LOC_Os12g07190 (CBS domain-containing protein, putative, expressed), Oryza sativa

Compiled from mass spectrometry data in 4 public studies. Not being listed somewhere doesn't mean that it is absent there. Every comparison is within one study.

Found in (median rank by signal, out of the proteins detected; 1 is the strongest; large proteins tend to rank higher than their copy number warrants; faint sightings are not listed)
• leaf; no. 780 of 2900 (3 studies, 750 to 1300)
• leaf (Oryza sativa with Magnaporthe oryzae); no. 970 of 2300 (1 study)
• seedling; no. 2300 of 4200 (1 study)